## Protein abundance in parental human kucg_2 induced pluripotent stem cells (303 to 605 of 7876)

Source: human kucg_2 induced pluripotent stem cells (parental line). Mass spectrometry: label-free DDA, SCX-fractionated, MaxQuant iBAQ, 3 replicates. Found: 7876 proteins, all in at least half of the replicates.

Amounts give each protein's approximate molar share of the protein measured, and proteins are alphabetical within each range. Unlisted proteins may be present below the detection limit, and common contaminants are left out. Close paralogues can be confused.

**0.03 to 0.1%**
  AARS1 Alanine--tRNA ligase, cytoplasmic [P49588]
  AASS Alpha-aminoadipic semialdehyde synthase, mitochondrial [Q9UDR5]
  ACAT2 Acetyl-CoA acetyltransferase, cytosolic [Q9BWD1]
  ACLY ATP-citrate synthase [P53396]
  ACP1 Low molecular weight phosphotyrosine protein phosphatase [P24666]
  ACTC1/ACTA1 Actin, alpha cardiac muscle 1 [P68032]
  ACTN4 Alpha-actinin-4 [O43707]
  ACTR2 Actin-related protein 2 [P61160]
  ACTR3 Actin-related protein 3 [P61158]
  ADH5 Alcohol dehydrogenase class-3 [P11766]
  ADSS2 Adenylosuccinate synthetase isozyme 2 [P30520]
  AKR1B1 Aldo-keto reductase family 1 member B1 [P15121]
  ALDH7A1 Alpha-aminoadipic semialdehyde dehydrogenase [P49419]
  ANP32E Acidic leucine-rich nuclear phosphoprotein 32 family member E [Q9BTT0]
  APOE Apolipoprotein E [P02649]
  APRT Adenine phosphoribosyltransferase [P07741]
  ARF4 ADP-ribosylation factor 4 [P18085]
  ARHGDIA Rho GDP-dissociation inhibitor 1 [P52565]
  ARPC4 Actin-related protein 2/3 complex subunit 4 [P59998]
  ATP1A1 Sodium/potassium-transporting ATPase subunit alpha-1 [P05023]
  ATP1B3 Sodium/potassium-transporting ATPase subunit beta-3 [P54709]
  ATP5F1C ATP synthase F(1) complex subunit gamma, mitochondrial [P36542]
  ATP5ME ATP synthase F(0) complex subunit e, mitochondrial [P56385]
  ATP5PB ATP synthase peripheral stalk subunit b, mitochondrial [P24539]
  ATP5PD ATP synthase peripheral stalk subunit d, mitochondrial [O75947]
  ATP5PO ATP synthase peripheral stalk subunit OSCP, mitochondrial [P48047]
  BCAP31 B-cell receptor-associated protein 31 [P51572]
  BSG Basigin [P35613]
  BTF3 Transcription factor BTF3 [P20290]
  BTF3L4 Transcription factor BTF3 homolog 4 [Q96K17]
  BUB3 Mitotic checkpoint protein BUB3 [O43684]
  CALD1 Caldesmon [Q05682]
  CALU Calumenin [O43852]
  CAND1 Cullin-associated NEDD8-dissociated protein 1 [Q86VP6]
  CAP1 Adenylyl cyclase-associated protein 1 [Q01518]
  CAPRIN1 Caprin-1 [Q14444]
  CAPZA1 F-actin-capping protein subunit alpha-1 [P52907]
  CAPZB F-actin-capping protein subunit beta [P47756]
  CARHSP1 Calcium-regulated heat-stable protein 1 [Q9Y2V2]
  CBR1 Carbonyl reductase [NADPH] 1 [P16152]
  CBS Cystathionine beta-synthase [P35520]
  CBX5 Chromobox protein homolog 5 [P45973]
  CCT7 T-complex protein 1 subunit eta [Q99832]
  CD63 CD63 antigen [P08962]
  CDC37 Hsp90 co-chaperone Cdc37 [Q16543]
  CLDN6 Claudin-6 [P56747]
  CLTC Clathrin heavy chain 1 [Q00610]
  CNBP CCHC-type zinc finger nucleic acid binding protein [P62633]
  CNDP2 Cytosolic non-specific dipeptidase [Q96KP4]
  CNN2 Calponin-2 [Q99439]
  COX4I1 Cytochrome c oxidase subunit 4 isoform 1, mitochondrial [P13073]
  COX5A Cytochrome c oxidase subunit 5A, mitochondrial [P20674]
  COX5B Cytochrome c oxidase subunit 5B, mitochondrial [P10606]
  COX7A2 Cytochrome c oxidase subunit 7A2, mitochondrial [P14406]
  CRABP2 Cellular retinoic acid-binding protein 2 [P29373]
  CS Citrate synthase, mitochondrial [O75390]
  CSRP2 Cysteine and glycine-rich protein 2 [Q16527]
  CSTB Cystatin-B [P04080]
  CTSC Dipeptidyl peptidase 1 [P53634]
  CTSD Cathepsin D [P07339]
  DARS1 Aspartate--tRNA ligase, cytoplasmic [P14868]
  DBI Acyl-CoA-binding protein [P07108]
  DBN1 Drebrin [Q16643]
  DDT/DDTL D-dopachrome decarboxylase [P30046]
  DDX17 Probable ATP-dependent RNA helicase DDX17 [Q92841]
  DDX21 Nucleolar RNA helicase 2 [Q9NR30]
  DDX3X ATP-dependent RNA helicase DDX3X [O00571]
  DHCR24 Delta(24)-sterol reductase [Q15392]
  DHX15 ATP-dependent RNA helicase DHX15 [O43143]
  DNAJA1 DnaJ homolog subfamily A member 1 [P31689]
  DNMT3B DNA (cytosine-5)-methyltransferase 3B [Q9UBC3]
  DPY30 Protein dpy-30 homolog [Q9C005]
  DPYSL2 Dihydropyrimidinase-related protein 2 [Q16555]
  DSTN Destrin [P60981]
  ECHS1 Enoyl-CoA hydratase, mitochondrial [P30084]
  EIF1 Eukaryotic translation initiation factor 1 [P41567]
  EIF1AX Eukaryotic translation initiation factor 1A, X-chromosomal [P47813]
  EIF2S1 Eukaryotic translation initiation factor 2 subunit 1 [P05198]
  EIF2S3/EIF2S3B Eukaryotic translation initiation factor 2 subunit 3 [P41091]
  EIF3A Eukaryotic translation initiation factor 3 subunit A [Q14152]
  EIF3E Eukaryotic translation initiation factor 3 subunit E [P60228]
  EIF3F Eukaryotic translation initiation factor 3 subunit F [O00303]
  EIF3L Eukaryotic translation initiation factor 3 subunit L [Q9Y262]
  EIF4A3 Eukaryotic initiation factor 4A-III [P38919]
  EIF4E Eukaryotic translation initiation factor 4E [P06730]
  EIF4G1 Eukaryotic translation initiation factor 4 gamma 1 [Q04637]
  EIF4H Eukaryotic translation initiation factor 4H [Q15056]
  ELAVL1 ELAV-like protein 1 [Q15717]
  ELOB Elongin-B [Q15370]
  ELOC Elongin-C [Q15369]
  FDFT1 Squalene synthase [P37268]
  FDPS Farnesyl pyrophosphate synthase [P14324]
  FKBP3 Peptidyl-prolyl cis-trans isomerase FKBP3 [Q00688]
  FKBP4 Peptidyl-prolyl cis-trans isomerase FKBP4 [Q02790]
  FSCN1 Fascin [Q16658]
  FUBP1 Far upstream element-binding protein 1 [Q96AE4]
  G3BP1 Ras GTPase-activating protein-binding protein 1 [Q13283]
  G3BP2 Ras GTPase-activating protein-binding protein 2 [Q9UN86]
  GANAB Neutral alpha-glucosidase AB [Q14697]
  GARS1 Glycine--tRNA ligase [P41250]
  GART Trifunctional purine biosynthetic protein adenosine-3 [P22102]
  GLRX3 Glutaredoxin-3 [O76003]
  GNB1 Guanine nucleotide-binding protein G(I)/G(S)/G(T) subunit beta-1 [P62873]
  GOT2 Aspartate aminotransferase, mitochondrial [P00505]
  H1-0 Histone H1.0 [P07305]
  H2AZ2/H2AZ1 Histone H2A.V [Q71UI9]
  H3-7 Histone H3-7 [Q5TEC6]
  HDAC2 Histone deacetylase 2 [Q92769]
  HK1 Hexokinase-1 [P19367]
  HMGB2 High mobility group protein B2 [P26583]
  HMGCS1 Hydroxymethylglutaryl-CoA synthase, cytoplasmic [Q01581]
  HNRNPDL Heterogeneous nuclear ribonucleoprotein D-like [O14979]
  HNRNPF Heterogeneous nuclear ribonucleoprotein F [P52597]
  HNRNPH3 Heterogeneous nuclear ribonucleoprotein H3 [P31942]
  HNRNPR Heterogeneous nuclear ribonucleoprotein R [O43390]
  HSBP1 Heat shock factor-binding protein 1 [O75506]
  HSD17B10 3-hydroxyacyl-CoA dehydrogenase type-2 [Q99714]
  HSD17B4 Peroxisomal multifunctional enzyme type 2 [P51659]
  HSPA4 Heat shock 70 kDa protein 4 [P34932]
  HYOU1 Hypoxia up-regulated protein 1 [Q9Y4L1]
  HYPK Huntingtin-interacting protein K [Q9NX55]
  IFITM3 Interferon-induced transmembrane protein 3 [Q01628]
  IGF2BP3 Insulin-like growth factor 2 mRNA-binding protein 3 [O00425]
  IMPDH2 Inosine-5'-monophosphate dehydrogenase 2 [P12268]
  IPO5 Importin-5 [O00410]
  KHDRBS1 KH domain-containing, RNA-binding, signal transduction-associated protein 1 [Q07666]
  KHSRP Far upstream element-binding protein 2 [Q92945]
  LASP1 LIM and SH3 domain protein 1 [Q14847]
  LRPPRC Leucine-rich PPR motif-containing protein, mitochondrial [P42704]
  LRRC59 Leucine-rich repeat-containing protein 59 [Q96AG4]
  LSM2 U6 snRNA-associated Sm-like protein LSm2 [Q9Y333]
  LSM3 U6 snRNA-associated Sm-like protein LSm3 [P62310]
  LSM6 U6 snRNA-associated Sm-like protein LSm6 [P62312]
  MAGOHB Protein mago nashi homolog 2 [Q96A72]
  MAPRE1 Microtubule-associated protein RP/EB family member 1 [Q15691]
  MARCKSL1 MARCKS-related protein [P49006]
  MAT2A S-adenosylmethionine synthase isoform type-2 [P31153]
  MCM2 DNA replication licensing factor MCM2 [P49736]
  MCM3 DNA replication licensing factor MCM3 [P25205]
  MCM4 DNA replication licensing factor MCM4 [P33991]
  MCM5 DNA replication licensing factor MCM5 [P33992]
  MCM6 DNA replication licensing factor MCM6 [Q14566]
  MCM7 DNA replication licensing factor MCM7 [P33993]
  MED7 Mediator of RNA polymerase II transcription subunit 7 [O43513]
  MRPS23 Small ribosomal subunit protein mS23 [Q9Y3D9]
  MSN Moesin [P26038]
  MT-ATP6 ATP synthase F(0) complex subunit a [P00846]
  MT-CO2 Cytochrome c oxidase subunit 2 [P00403]
  MT1X/MT1G/MT2A Metallothionein-1X [P80297]
  MTHFD1 C-1-tetrahydrofolate synthase, cytoplasmic [P11586]
  MYH10 Myosin-10 [P35580]
  MYL6B Myosin light chain 6B [P14649]
  NARS1 Asparagine--tRNA ligase, cytoplasmic [O43776]
  NDUFAB1 Acyl carrier protein, mitochondrial [O14561]
  NOP58 Nucleolar protein 58 [Q9Y2X3]
  NPM3 Nucleoplasmin-3 [O75607]
  NUDC Nuclear migration protein nudC [Q9Y266]
  NUDT5 ADP-sugar pyrophosphatase [Q9UKK9]
  OAT Ornithine aminotransferase, mitochondrial [P04181]
  OLA1 Obg-like ATPase 1 [Q9NTK5]
  OTUB1 Ubiquitin thioesterase OTUB1 [Q96FW1]
  PABPN1 Polyadenylate-binding protein 2 [Q86U42]
  PAFAH1B2 Platelet-activating factor acetylhydrolase IB subunit alpha2 [P68402]
  PARP1 Poly [ADP-ribose] polymerase 1 [P09874]
  PDHB Pyruvate dehydrogenase E1 component subunit beta, mitochondrial [P11177]
  PDLIM1 PDZ and LIM domain protein 1 [O00151]
  PGAP1 GPI inositol-deacylase [Q75T13]
  PHB2 Prohibitin-2 [Q99623]
  PNP Purine nucleoside phosphorylase [P00491]
  PODXL Podocalyxin [O00592]
  PPA1 Inorganic pyrophosphatase [Q15181]
  PPP1CA Serine/threonine-protein phosphatase PP1-alpha catalytic subunit [P62136]
  PPP2CB Serine/threonine-protein phosphatase 2A catalytic subunit beta isoform [P62714]
  PRDX5 Peroxiredoxin-5, mitochondrial [P30044]
  PRKCSH Glucosidase 2 subunit beta [P14314]
  PRKDC DNA-dependent protein kinase catalytic subunit [P78527]
  PRMT1 Protein arginine N-methyltransferase 1 [Q99873]
  PSAP Prosaposin [P07602]
  PSIP1 PC4 and SFRS1-interacting protein [O75475]
  PSMA1 Proteasome subunit alpha type-1 [P25786]
  PSMA2 Proteasome subunit alpha type-2 [P25787]
  PSMA3 Proteasome subunit alpha type-3 [P25788]
  PSMA4 Proteasome subunit alpha type-4 [P25789]
  PSMA5 Proteasome subunit alpha type-5 [P28066]
  PSMA6 Proteasome subunit alpha type-6 [P60900]
  PSMA7 Proteasome subunit alpha type-7 [O14818]
  PSMB1 Proteasome subunit beta type-1 [P20618]
  PSMB2 Proteasome subunit beta type-2 [P49721]
  PSMB3 Proteasome subunit beta type-3 [P49720]
  PSMB5 Proteasome subunit beta type-5 [P28074]
  PSMB6 Proteasome subunit beta type-6 [P28072]
  PSMB7 Proteasome subunit beta type-7 [Q99436]
  PSMC1 26S proteasome regulatory subunit 4 [P62191]
  PSMC2 26S proteasome regulatory subunit 7 [P35998]
  PSMC5 26S proteasome regulatory subunit 8 [P62195]
  PSMC6 26S proteasome regulatory subunit 10B [P62333]
  PSMD6 26S proteasome non-ATPase regulatory subunit 6 [Q15008]
  PSME3 Proteasome activator complex subunit 3 [P61289]
  PTMS Parathymosin [P20962]
  RAB10 Ras-related protein Rab-10 [P61026]
  RAB1A Ras-related protein Rab-1A [P62820]
  RAB6A Ras-related protein Rab-6A [P20340]
  RAB7A Ras-related protein Rab-7a [P51149]
  RAC1 Ras-related C3 botulinum toxin substrate 1 [P63000]
  RAD23B UV excision repair protein RAD23 homolog B [P54727]
  RANGAP1 Ran GTPase-activating protein 1 [P46060]
  RAP1A Ras-related protein Rap-1A [P62834]
  RBBP7 Histone-binding protein RBBP7 [Q16576]
  RBM4 RNA-binding protein 4 [Q9BWF3]
  RBM8A RNA-binding protein 8A [Q9Y5S9]
  RBPMS RNA-binding protein with multiple splicing [Q93062]
  RCC2 Protein RCC2 [Q9P258]
  RNPS1 RNA-binding protein with serine-rich domain 1 [Q15287]
  RPN1 Dolichyl-diphosphooligosaccharide--protein glycosyltransferase subunit 1 [P04843]
  RPN2 Dolichyl-diphosphooligosaccharide--protein glycosyltransferase subunit 2 [P04844]
  RPS15 Small ribosomal subunit protein uS19 [P62841]
  RPS17 Small ribosomal subunit protein eS17 [P08708]
  RSL1D1 Ribosomal L1 domain-containing protein 1 [O76021]
  RTCB RNA-splicing ligase RtcB homolog [Q9Y3I0]
  RTRAF RNA transcription, translation and transport factor protein [Q9Y224]
  RUVBL1 RuvB-like 1 [Q9Y265]
  RUVBL2 RuvB-like 2 [Q9Y230]
  SEC61B Protein transport protein Sec61 subunit beta [P60468]
  SEPHS1 Selenide, water dikinase 1 [P49903]
  SEPTIN7 Septin-7 [Q16181]
  SFN 14-3-3 protein sigma [P31947]
  SHMT2 Serine hydroxymethyltransferase, mitochondrial [P34897]
  SKP1 S-phase kinase-associated protein 1 [P63208]
  SLC3A2 Amino acid transporter heavy chain SLC3A2 [P08195]
  SLIRP SRA stem-loop-interacting RNA-binding protein, mitochondrial [Q9GZT3]
  SND1 Staphylococcal nuclease domain-containing protein 1 [Q7KZF4]
  SNRNP70 U1 small nuclear ribonucleoprotein 70 kDa [P08621]
  SNRPA U1 small nuclear ribonucleoprotein A [P09012]
  SNRPA1 U2 small nuclear ribonucleoprotein A' [P09661]
  SNRPB/SNRPN Small nuclear ribonucleoprotein-associated proteins B and B' [P14678]
  SNRPD1 Small nuclear ribonucleoprotein Sm D1 [P62314]
  SNRPF Small nuclear ribonucleoprotein F [P62306]
  SNU13 NHP2-like protein 1 [P55769]
  SPCS1 Signal peptidase complex subunit 1 [Q9Y6A9]
  SRI Sorcin [P30626]
  SRSF4 Serine/arginine-rich splicing factor 4 [Q08170]
  SSRP1 FACT complex subunit SSRP1 [Q08945]
  STRAP Serine-threonine kinase receptor-associated protein [Q9Y3F4]
  SYNCRIP Heterogeneous nuclear ribonucleoprotein Q [O60506]
  TAGLN2 Transgelin-2 [P37802]
  TARDBP TAR DNA-binding protein 43 [Q13148]
  TARS1 Threonine--tRNA ligase 1, cytoplasmic [P26639]
  THY1 Thy-1 membrane glycoprotein [P04216]
  TIMM13 Mitochondrial import inner membrane translocase subunit Tim13 [Q9Y5L4]
  TMA7B/TMA7 Translation machinery-associated protein 7B [A0A024R1R8]
  TMED10 Transmembrane emp24 domain-containing protein 10 [P49755]
  TMSB15C/TMSB15B/TMSB15A Thymosin beta-15C [P0DX04]
  TMX1 Thioredoxin-related transmembrane protein 1 [Q9H3N1]
  TOMM22 Mitochondrial import receptor subunit TOM22 homolog [Q9NS69]
  TOMM7 Mitochondrial import receptor subunit TOM7 homolog [Q9P0U1]
  TOP2A DNA topoisomerase 2-alpha [P11388]
  TPM4 Tropomyosin alpha-4 chain [P67936]
  TRA2B Transformer-2 protein homolog beta [P62995]
  TUFM Elongation factor Tu, mitochondrial [P49411]
  TXNDC17 Thioredoxin domain-containing protein 17 [Q9BRA2]
  TXNL1 Thioredoxin-like protein 1 [O43396]
  U2AF1 Splicing factor U2AF 35 kDa subunit [Q01081]
  U2AF2 Splicing factor U2AF 65 kDa subunit [P26368]
  UBA1 Ubiquitin-like modifier-activating enzyme 1 [P22314]
  UBE2I SUMO-conjugating enzyme UBC9 [P63279]
  UBE2L3/UBE2L5 Ubiquitin-conjugating enzyme E2 L3 [P68036]
  UBE2V1 Ubiquitin-conjugating enzyme E2 variant 1 [Q13404]
  UBL5 Ubiquitin-like protein 5 [Q9BZL1]
  UFM1 Ubiquitin-fold modifier 1 [P61960]
  UQCRB Cytochrome b-c1 complex subunit 7 [P14927]
  UQCRC2 Cytochrome b-c1 complex subunit 2, mitochondrial [P22695]
  VAPA Vesicle-associated membrane protein-associated protein A [Q9P0L0]
  VAT1 Synaptic vesicle membrane protein VAT-1 homolog [Q99536]
  VDAC2 Non-selective voltage-gated ion channel VDAC2 [P45880]
  VSNL1 Visinin-like protein 1 [P62760]
  WDR1 WD repeat-containing protein 1 [O75083]
  XPO1 Exportin-1 [O14980]
  YARS1 Tyrosine--tRNA ligase, cytoplasmic [P54577]

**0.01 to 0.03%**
  ALDOC Fructose-bisphosphate aldolase C [P09972]
  ATP5F1EP2/ATP5F1E ATP synthase subunit epsilon-like protein, mitochondrial [Q5VTU8]
  CDC42 Cell division control protein 42 homolog [P60953]
  CTNNA1 Catenin alpha-1 [P35221]
  DEK Protein DEK [P35659]
  DPYSL5 Dihydropyrimidinase-related protein 5 [Q9BPU6]
  EIF3G Eukaryotic translation initiation factor 3 subunit G [O75821]
  ENY2 Transcription and mRNA export factor ENY2 [Q9NPA8]
  HINT1 Adenosine 5'-monophosphoramidase HINT1 [P49773]
  HSD17B12 Very-long-chain 3-oxoacyl-CoA reductase [Q53GQ0]
  HSPH1 Heat shock protein 105 kDa [Q92598]
  KARS1 Lysine--tRNA ligase [Q15046]
  MARS1 Methionine--tRNA ligase, cytoplasmic [P56192]
  NME1 Nucleoside diphosphate kinase A [P15531]
  NOP56 Nucleolar protein 56 [O00567]
  OCIAD1 OCIA domain-containing protein 1 [Q9NX40]
  PSMB4 Proteasome subunit beta type-4 [P28070]
  PSMD3 26S proteasome non-ATPase regulatory subunit 3 [O43242]
  RARS1 Arginine--tRNA ligase, cytoplasmic [P54136]
  RBBP4 Histone-binding protein RBBP4 [Q09028]
  SEPTIN9 Septin-9 [Q9UHD8]
  SLC2A1 Solute carrier family 2, facilitated glucose transporter member 1 [P11166]
  SRSF9 Serine/arginine-rich splicing factor 9 [Q13242]
  SUMO1 Small ubiquitin-related modifier 1 [P63165]
  TXNDC5 Thioredoxin domain-containing protein 5 [Q8NBS9]